Title: Agpat4 (1-acyl-sn-glycerol-3-phosphate acyltransferase delta) in Mus musculus

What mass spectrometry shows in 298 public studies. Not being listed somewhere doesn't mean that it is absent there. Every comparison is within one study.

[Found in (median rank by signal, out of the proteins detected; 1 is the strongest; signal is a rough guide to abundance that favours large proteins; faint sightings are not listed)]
- sciatic nerve; #340 of 7000 (3 studies, 230 to 2200)
- colon epithelium (Mus musculus with Citrobacter rodentium); #600 of 6300 (1 study)
- paw skin; #810 of 6900 (2 studies, 290 to 1300)
- Y1 cells; #660 of 3400 (1 study)
- glomeruli; #1200 of 9700 (1 study)
- C2C12 myotubes; #1000 of 5400 (2 studies, 710 to 1300)
- gastric epithelial cells; #920 of 4400 (1 study)
- large intestine; #1300 of 7300 (1 study)
- intestinal epithelial cells; #1300 of 7300 (1 study)
- cone photoreceptors; #510 of 1100 (1 study)
- brainstem; #1100 of 5000 (2 studies, 780 to 1400)
- colon epithelial cells; #1200 of 5800 (4 studies, 850 to 1400)
- rod photoreceptors; #560 of 1100 (1 study)
- cortical astrocytes; #1500 of 6500 (1 study)
- ventral tegmental area; #1100 of 3200 (1 study)
- reticulocytes; #1000 of 2700 (1 study)
- γδT17 cells; #1600 of 6100 (1 study)
- forebrain; #1800 of 7600 (1 study)
- circle of Willis; #1300 of 4000 (1 study)
- liver-recruited macrophages; #1400 of 4600 (1 study)
- inhibitory forebrain neurons; #1300 of 3800 (1 study)
- osteoclasts; #1200 of 3400 (1 study)
- hippocampal neurons; #1800 of 7300 (2 studies, 1300 to 2300)
- NSC-34 cells; #1700 of 6300 (1 study)
- thalamus; #2000 of 8800 (1 study)
- Neuro-2a cells; #1800 of 6900 (3 studies, 1200 to 3400)
- cortical GFP-negative cells; #1500 of 4700 (1 study)
- lung fibroblasts; #1900 of 7100 (1 study)
- GT1-7 cells; #1400 of 3700 (1 study)
- LLC cells; #1700 of 5500 (1 study)
- testis; #1700 of 5500 (8 studies, middle half 1600 to 2100)
- cerebral microvessels; #1100 of 2300 (1 study)
- corpus callosum; #1700 of 5100 (2 studies, 1200 to 2200)
- primary neurons; #2300 of 9200 (1 study)
- dorsal root ganglion; #2100 of 7900 (3 studies, 1600 to 3100)
- stomach; #2100 of 7700 (3 studies, 1100 to 4500)
- cortico-hippocampal neurons; #1500 of 3800 (1 study)
- forebrain excitatory neurons; #1700 of 4700 (1 study)
- thymus; #2200 of 8000 (1 study)
- fibroblasts; #2200 of 7900 (1 study)
- podocytes; #1800 of 5500 (2 studies, 1000 to 2700)
- spinal cord; #1400 of 3300 (3 studies, 1300 to 1700)
- intestinal crypts; #1700 of 4100 (1 study)
- brain endothelial cells; #1700 of 4300 (5 studies, 1200 to 2100)
- mixed forebrain culture; #1500 of 3300 (1 study)
- lung tumor; #2000 of 5500 (1 study)
- lung; #2100 of 6000 (16 studies, middle half 1500 to 2800)
- nucleus pulposus; #1700 of 4300 (1 study)
- ML-1 cells; #2200 of 7000 (1 study)
- cortex; #2000 of 5400 (2 studies, 1700 to 2200)
- glomerular endothelial cells; #1700 of 4000 (1 study)
- hypothalamus; #2200 of 6300 (5 studies, 2000 to 3400)
- superior mesenteric artery; #1400 of 2400 (1 study)
- tenocytes; #2200 of 6200 (1 study)
- spinal cord macrophages; #2600 of 8400 (1 study)
- mesangial cells; #1700 of 3500 (1 study)
- cerebellum; #2300 of 6000 (5 studies, 1200 to 3400)
- alveolar macrophages; #1900 of 4000 (1 study)
- cortical neurons; #2300 of 5500 (6 studies, 2000 to 3200)
- cerebral cortex; #2300 of 5600 (12 studies, middle half 2200 to 2500)
- striatum; #2500 of 6100 (6 studies, 1700 to 4600)
- bone marrow-derived macrophages; #2500 of 6300 (5 studies, 1800 to 3400)
- lymph node fibroblastic reticular cells; #1700 of 2800 (1 study)
- pancreatic cancer organoids; #2300 of 5100 (1 study)
- kidney glomerulus; #3000 of 8800 (1 study)
- brain; #2500 of 6000 (28 studies, middle half 2000 to 2800)
- small intestine; #2500 of 6000 (2 studies, 2300 to 2700)
- liver sinusoidal endothelial cells; #2600 of 6500 (1 study)
- distal colon; #2500 of 6000 (1 study)
- thoracic aorta; #2900 of 7900 (1 study)
- peritoneal macrophages; #2700 of 6800 (1 study)
- hippocampus; #2300 of 5000 (26 studies, middle half 1800 to 2500)
- Hoxb8-derived macrophages; #2400 of 5100 (2 studies, 2300 to 2400)
- colon; #3000 of 8200 (4 studies, 2400 to 3700)
- embryonic fibroblasts; #2700 of 6500 (16 studies, middle half 1900 to 3300)
- skin fibroblasts; #2400 of 5400 (1 study)
- prefrontal cortex; #2500 of 5600 (4 studies, 2000 to 3100)
- proximal colon; #2600 of 5900 (1 study)
- N9 microglia; #2800 of 6300 (1 study)
- astrocytes; #3000 of 6800 (2 studies, 1700 to 4300)
- MIN6 cells; #2000 of 3000 (1 study)
- midbrain; #2600 of 5100 (1 study)
- MH22a cells; #2900 of 6300 (1 study)
- pancreatic islets; #3400 of 8400 (3 studies, 3100 to 4800)
- gastruloids; #2700 of 5500 (1 study)
- calvarial osteoblasts; #2600 of 4800 (1 study)
- small intestine epithelium; #2600 of 4900 (1 study)
- C2C12 cells; #3300 of 7200 (1 study)
- gonadal white adipocytes; #3400 of 7600 (1 study)
- cortical neurons (Mus musculus with West Nile virus); #2800 of 4800 (1 study)
- cecum; #2600 of 4200 (1 study)
- J774A.1 cells; #3100 of 5900 (1 study)
- IMG microglial cells; #3600 of 7700 (2 studies, 3200 to 4000)
- retina; #2700 of 4300 (2 studies, 410 to 5000)
- liver endothelial cells; #2700 of 4100 (1 study)
- primary myoblasts; #3000 of 5000 (2 studies, 2200 to 3700)
- cytotoxic T cells; #3400 of 6800 (3 studies, 3100 to 4200)
- blood myeloid cells; #3200 of 6000 (1 study)
- B16 cells; #3100 of 5600 (1 study)
- spinal cord stem cell cultures; #3000 of 4900 (1 study)
- ileum; #3300 of 6100 (1 study)
- Th2 cells; #3700 of 7200 (1 study)
- bEnd.3 cells; #3200 of 5300 (2 studies, 2900 to 3500)
- cardiac outflow tract; #3500 of 6200 (1 study)
- jejunum; #3800 of 7600 (2 studies, 3000 to 4700)
- cortical cultures; #2900 of 4200 (1 study)
- CD8+ T cells; #3700 of 6900 (6 studies, 1900 to 5100)
- NIH-3T3 cells; #3700 of 6800 (1 study)
- embryonic stem cells; #3400 of 5700 (7 studies, 2400 to 4400)
- nucleus accumbens; #3300 of 5400 (1 study)
- subcutaneous white adipose tissue; #3500 of 6100 (1 study)
- preosteoclasts; #3400 of 5600 (1 study)
- peritoneal mast cells; #3100 of 4700 (1 study)
- T cells; #3900 of 7400 (1 study)
- CGR8 cells; #3500 of 6000 (1 study)
- embryo; #3500 of 5700 (1 study)
- posterior presomitic mesoderm; #4100 of 7800 (1 study)
- E0771 cells; #3600 of 6000 (1 study)
- gonadal adipose tissue; #3800 of 6400 (1 study)
- Th17 cells; #3700 of 6000 (1 study)
- activated splenocytes; #3500 of 5000 (1 study)
- spleen; #4400 of 8200 (6 studies, 2300 to 5800)
- cultured microglia; #4200 of 7000 (1 study)
- RAW264.7 cells; #3900 of 6200 (1 study)
- hematopoietic progenitor cells; #4100 of 6600 (1 study)
- brown adipose tissue; #3700 of 5300 (1 study)
- intestine; #4500 of 8000 (1 study)
- MutuDC cells; #4100 of 6400 (1 study)
- pancreatic cancer cells; #4300 of 7100 (1 study)
- kidney; #4800 of 8700 (2 studies, 4200 to 5500)
- microglia; #4800 of 8500 (2 studies, 4700 to 4900)
- femur; #4100 of 6200 (1 study)
- embryo head; #4500 of 7400 (1 study)
- B16-F10 cells; #4500 of 7400 (1 study)
- bone marrow; #4700 of 7600 (2 studies, 3500 to 5900)
- lymph node T cells; #4600 of 7000 (1 study)
- glomerulus; #4300 of 6300 (3 studies, 4000 to 5200)
- pluripotent stem cells; #4600 of 7000 (1 study)
- visceral adipose tissue; #5200 of 8700 (1 study)
- anterior presomitic mesoderm; #4900 of 7500 (1 study)
- subcutaneous adipose tissue; #5400 of 8700 (1 study)
- somites; #5100 of 7500 (1 study)

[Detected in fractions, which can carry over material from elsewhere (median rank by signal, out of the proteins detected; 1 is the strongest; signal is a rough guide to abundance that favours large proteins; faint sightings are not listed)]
- testis, extracellular vesicles; #90 of 500 (1 study)
- brain and spinal cord, myelin; #540 of 4400 (1 study)
- brain, myelin; #470 of 1600 (1 study)
- lung, extracellular vesicles; #670 of 2600 (1 study)
- brain, membranes; #1000 of 4300 (2 studies, 910 to 1100)
- brain microvessels, microvascular fragments; #1600 of 9100 (1 study)
- cortical neuron soma, soma; #1300 of 5800 (1 study)
- cerebral cortex, synaptosomes; #1200 of 4800 (1 study)
- striatum, synaptosomes; #1600 of 7800 (1 study)
- hippocampus, synaptosomes; #1300 of 4800 (1 study)
- bone marrow, membranes; #2000 of 8900 (1 study)
- cerebral cortex, synaptoneurosomes; #2100 of 8600 (1 study)
- small intestinal epithelial cells, membranes; #1900 of 6400 (1 study)

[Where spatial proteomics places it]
- endoplasmic reticulum; cortical neurons, primary neurons
- endoplasmic reticulum and golgi apparatus; E14TG2a cells

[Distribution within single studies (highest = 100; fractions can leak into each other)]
- podocytes 100, glomerular endothelial cells 35, mesangial cells 34
- brain 100, kidney 15, liver 11
- brain 100, kidney 24, liver 20
- lung 100, stomach 88, brain 78, large intestine 69, down to gonadal adipose tissue 14
- sciatic nerve 100, paw skin 64, dorsal spinal cord 8, dorsal root ganglion 7
- fractions of neural stem cells: whole 100, nucleus 75, cytosol 33
- fractions of 4T1 cells: 2800 g pellet 100, motile vesicles 59, blebbisomes 56, large extracellular vesicles 32, down to small extracellular vesicles 11

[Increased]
- splenic follicular B cells from mice, sorted and activated in culture with anti-IgM and IL-4 for 24 h | Myc knockout vs control | 2x (n=3)
- splenic CD23+ B cells from mice, purified and stimulated in vitro | TLR9 ligand added vs none, in wild-type B cells stimulated with anti-IgM and anti-CD40 | 1.5x (n=4)
- splenic CD23+ B cells from mice, purified and stimulated in vitro | TLR9 ligand added vs none, in Rock1 knockout B cells stimulated with anti-IgM and anti-CD40 | 1.7x (n=4)
- mouse brain endothelial bEnd.3 cells | 5 uM corticosterone (24 h) vs medium control | 1.7x (n=5)
- membrane fraction of bone marrow cells from INR leukemic mice cultured ex vivo | methyl beta-cyclodextrin (24 h) vs vehicle | 1.6x (n=3)
- cytoplasmic fraction of bone marrow cells from INR leukemic mice co-cultured with bone marrow endothelial cells | Compound 27 Elovl1 inhibitor (5 days) vs vehicle | 1.6x (n=3)
- membrane fraction of bone marrow cells from INR leukemic mice co-cultured with bone marrow endothelial cells | Compound 27 Elovl1 inhibitor (7 days) vs vehicle | 2x (n=3)
- primary CD4+ T cells from mice transduced with an empty vector | CD3/CD28 activation for 24 h vs non-stimulated, empty vector | 2x (n=4)
- primary CD4+ T cells from mice transduced with an empty vector | CD3/CD28 activation for 48 h vs non-stimulated, empty vector | 2.8x (n=4)
- CD8+ T cells from wild-type mice | CD3/CD28 stimulation for 48 h vs not stimulated, Foxk1 knockout | 1.7x (n=4)
- mouse cytotoxic T lymphocytes (CD8+ effector T cells) expanded in culture | anti-CD3 restimulation (4.5 h) vs IL-2 maintained unstimulated, both untreated | 1.7x (n=4)
- mouse embryonic fibroblasts and early iPSC colonies during reprogramming with Yamanaka factors | CYLD-deficient vs wild-type, day 3 of reprogramming | 1.6x (n=3)
- mouse embryonic fibroblasts and early iPSC colonies during reprogramming with Yamanaka factors | day 3 vs day 0 of reprogramming, CYLD-deficient | 1.5x (n=3)
- mouse embryonic stem cells (E14TG2a) differentiated towards epiblast-like cells | 48 h of epiblast-like cell induction vs untreated | quantified only in 48 h (n=4)
- mouse embryonic stem cells (E14TG2a) differentiated towards epiblast-like cells | 72 h of epiblast-like cell induction vs untreated | quantified only in 72 h (n=4)
- mouse E14Tg2a embryonic stem cells | serum/LIF steady state vs 2iL ground state | quantified only in SL steady state (n=3)
- mouse E14Tg2a embryonic stem cells | epiblast-like stem cells (72 h) vs 2iL ground state | quantified only in EpiLSC (n=3)
- mouse E14Tg2a embryonic stem cells | 2iL to serum/LIF for 3 days vs 2iL | quantified only in SL day 3 (n=3)
- mouse E14Tg2a embryonic stem cells | 2iL to serum/LIF for 7 days vs 2iL | quantified only in SL day 7 (n=3)
- medium conditioned for 24 h by gonadal white adipose tissue adipocytes from high-fat-diet-fed mice | medium from Atg7 knockout adipocytes vs medium from wild type adipocytes, both on high-fat diet | 1.7x (n=4)
- immortalized adult-derived mouse microglial (IMG) cells | LPS (24 h) vs untreated, in wild type cells | 1.7x (n=3)
- immortalized adult-derived mouse microglial (IMG) cells | LPS (24 h) vs untreated, in Kdm5b knockout cells | 1.6x (n=3)
- liver of male C57BL/6 mice | CCl4 vs olive oil control | 1.5x (n=3)
- lung of adult male C57BL/6 mice | LPS plus insulin vs saline control | quantified only in LPS + insulin (n=3)
- cultured primary mouse mast cells | IL-4 and IL-33 vs untreated | quantified only in IL-4 + IL-33 (n=4)
- cultured primary mouse mast cells | IgE, IL-4 and IL-33 vs untreated | quantified only in IgE + IL-4 + IL-33 (n=4)
- MutuDC dendritic cell line from mouse | CpG vs mock | 1.8x (n=3)
- neocortex lysate of CD-1 mice | E15.5 vs E14 | 2.6x (n=3)
- pancreatic islets of female mice | beta-cell Vps41 knockout vs floxed control | 2.4x (n=3)
- primary myoblasts isolated from mouse gastrocnemius muscle and expanded in culture | ERK inhibitor (24 h) vs DMSO | 1.6x (n=3)
- mouse RAW264.7 macrophage cell line | IFN-γ and LPS (24 h) vs untreated | 3x (n=3, technical repeats)
- right ventricle of adult mice | chronic hypoxia vs standard chow diet (normoxia) | 1.7x (n=4)
- splenic B cells from adult C57BL/6J mice | fluvastatin pre-treatment vs none, both LPS + IL-4 in normal medium | 1.7x (n=4)
- murine T cells | hypoxia vs normoxia, wild type | 1.8x (n=4)
- in vitro polarised CD4+ T cells from spleen and lymph nodes of mice | pathogenic Th2 (TSLP + anti-GITR) vs classical Th2 polarisation, in HDAC1 knockout cells | 1.6x (n=4)
- visceral white adipose tissue of adult male C57BL/6 mice | high-fat diet vs control diet | 6x (n=6)

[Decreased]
- primary B cells from mouse lymph nodes | activated vs naive | 2.4x (n=3)
- B cells purified from lymph nodes of adult C57BL/6 mice | anti-IgM + anti-CD40 + IL-4 (40 h) vs naive | 3.2x (n=3)
- B cells purified from lymph nodes of adult C57BL/6 mice | anti-IgM + IL-4 (40 h) vs naive | 2.4x (n=3)
- CD8 T cells sorted from lymph nodes of P14 TCR-transgenic mice after in vitro peptide stimulation | PD184352 (2 uM) vs no inhibitor, both GP33-stimulated for 24 h | 2x (n=3)
- 46C mouse embryonic stem cells | 2i + LIF medium vs serum + LIF medium | 1.7x (n=2)
- mouse CCE embryonic stem cells | catalytic-mutant LSD1 (A540E/K662A) rescue vs Lsd1 knockout | 1.4x (n=4)
- mouse embryonic stem cell-derived gastruloids | 48 h vs 0 h | 1.8x (n=3)
- mouse embryonic stem cell-derived gastruloids | 96 h vs 0 h | 1.6x (n=3)
- kidney of C57BL/6J mice | 4 weeks vs 1 week of age | 2.2x (n=10)
- allograft tumors of mouse melanoma cells grown in C57BL/6 mice | Ndufs4 knockout vs non-targeting control | 1.5x (n=4)
- neural stem cells differentiated in culture from mouse E14 embryonic stem cells | Mettl9 knockout vs wild type | 1.7x (n=3)
- back skin of adult mice | imiquimod with vehicle gel vs vehicle gel only | 1.8x (n=6)
- superior mesenteric artery of 14-week-old mice | smooth muscle-specific LRP1 knockout vs wild type | 2x (n=4)

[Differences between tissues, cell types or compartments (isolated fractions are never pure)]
- extracellular vesicles from mouse 4T1 breast cancer cells | MoVes vs small EVs | 5.9x higher (n=3)
- extracellular vesicles from mouse 4T1 breast cancer cells | MoVes vs large EVs | 1.6x higher (n=3)
- Mus musculus | isolated brain endothelial cells vs full brain tissue | 1.7x higher (n=4)
- Mus musculus | kidney vs brain | 6.9x lower (n=2)
- Mus musculus | kidney vs brain | 4.2x lower (n=2)
- Mus musculus | liver vs brain | 8.8x lower (n=2)
- Mus musculus | liver vs brain | 5.1x lower (n=2)
- Mus musculus | lung vs kidney | quantified only in lung (n=3)
- Mus musculus nuclear extract | lung vs liver, ZT7 | quantified only in Lung ZT7 (n=3)
- Mus musculus nuclear extract | lung vs liver, ZT10 | quantified only in Lung ZT10 (n=3)
- Mus musculus | pDC vs cDC2 | 4x lower (n=4)
- Mus musculus | podocytes vs endothelial cells | 2.4x higher (n=5)